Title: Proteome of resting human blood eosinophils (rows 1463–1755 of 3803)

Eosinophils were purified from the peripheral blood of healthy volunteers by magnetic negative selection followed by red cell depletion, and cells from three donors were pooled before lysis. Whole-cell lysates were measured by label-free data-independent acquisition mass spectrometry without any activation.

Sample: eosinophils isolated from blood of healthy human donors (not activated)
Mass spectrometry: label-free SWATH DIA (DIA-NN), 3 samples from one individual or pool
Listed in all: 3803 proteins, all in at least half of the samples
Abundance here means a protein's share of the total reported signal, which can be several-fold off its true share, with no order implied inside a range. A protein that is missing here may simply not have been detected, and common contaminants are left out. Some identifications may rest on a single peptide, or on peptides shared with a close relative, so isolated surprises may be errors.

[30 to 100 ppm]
AARS1
ABCB8
ACO1
ACP2
ADAM10
ADGRG3
ADSL
AGPS
AHNAK
AIFM1
AKR1C1
AKT1
ANKRD13A
AP1G2
AP2M1
AP2S1
AP3S1
APOA4
ARGLU1
ARHGAP30
ARHGEF18
ARL1
ATP6V0C
ATP6V1C1
ATP6V1H
BABAM2
BACC1
BLMH
BPNT1
C11orf68
C4BPA
CAD
CAMK1
CBFB
CBL
CCDC22
CD101
CD46
CDC5L
CHCHD2
CISD2
CNK3/IPCEF1/IPCEF1
COPS3
COPS4
CORO1B
CPSF6
CPT1A
CSNK2A1
CYB5R1
DAD1
DCTN3
DDRGK1
DDX19A
DDX46
DGKA
DNAJB1
DNAJB11
DNAJB4
DNM1L
DTYMK
DYNC2H1
ECHS1
EHD4/EHD1/EHD3
EIF1AX
EIF3A
EIF3J
EIF4G2
EIF5
EIF5B
ELOB
ELOC
ENOPH1
EPRS1
EPS15L1
ERAP1
ERH
ESYT2
FAM98B
FAU
FCGR2A
FIS1
FXR1/FMR1
G3BP1
GAA
GALNS
GPD2
GPS1
GPSM3
GRN
GRPEL1
GSDMD
GSPT1
HARS1/HARS2
HGS
HSDL2
HYOU1
IDO1
IER3IP1
IGHV4-61/IGHV4-39/IGHV4-59/…
ILKAP
ITIH1
ITIH2
IVD
LMAN1
LNPEP
LPCAT1
LPGAT1
LRRC47
LRRC59
MAN2B2
MAP1S
MAP2K2/MAP2K1
MAP2K3
MAPRE2
MARCKSL1
MARS1
MESD
MGAM
MIEN1
MOGS
MPP1
MSRA
MYCBP
MYO18A
MYO9B
NAE1
NFYC
NQO2
NUCB2
NUDC
NUP205
NUP93
NYX
OGDH
PDCD6
PDHA1
PDHB
PECAM1
PEF1
PFDN1
PFKFB2/PFKFB4
PLEKHA2
PMM2
POR
PPM1B
PPP1R2
PPP4C/PPP2CB/PPP2CA
PRKAR2A
PRPF40A
PRPF8
PRPSAP2
PSMB7
PSMC5
PSMD2
PSMD5
PSMD6
PSMF1
PTPA
PTPN11
PTPRA/PTPRE
PTPRJ
PUF60
RAB33B
RAE1
RANBP2
RARS1
RASGRP2
RBBP9
RBX1
RIN3
RMDN1
RPL10
RPL3
RPL30
RPL36
RPL38
RPRD1B
RPS24
RPS6KA1
RRAGA
RRAGC
RTN3
SDF2L1
SERPIND1
SERPING1
SF3A3
SF3B2
SHMT1
SIPA1
SLC25A20
SLC25A4/SLC25A6
SLC25A6
SMARCA5
SMPD3
SNAPIN
SNRNP40
SNRPC
SNX27
SORT1
SPI1
SRP68
SRSF10
SSRP1
STAT5A/STAT5B
STAT5B
STK17B
SUGT1
TBC1D5
TCEA1
TFG
TMED7
TMEM43
TNPO3
TOP2A/TOP2B
TOR2A
TPD52
TPR
TPRKB
TSC22D4
TTLL12
UBA2
UBA7
UFD1
USP7
VAMP7
VARS1
VBP1
VMA21
VPS11
VPS26B
WDFY1
WDR82
YBX1

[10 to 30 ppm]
ACSS1
ADAR
AIMP1
ARRB1
ATP5ME
BCLAF1
CD81
CDIPT
COPE
DIABLO
DNMT1
EIF3D
EIF3E
EIF3I
EMD
ERGIC1
GALK2
GMFB
HIDE1
HLA-DRB1
IGKV1-5
ITGA4
LCP2
LRCH4
LRRFIP2
MAPKAPK3
NCSTN
NDUFB4
NUMB
OSBPL8
PAPSS1
PCYT1A
PDXK
PEPD
PFKP
PHF5A
PHKG2
PIK3CG
PPIL1
PSMD3
PURA
RAB29/RAB32
SEC61B
SERBP1
SERPINB8
SF3A2
SNRNP200
SON
SPCS1
STAT6
STRAP
SUCLG2
SURF4
TANGO2
THUMPD1
TRA2B/TRA2A
UBE2K
VPS13C
VSIR
YKT6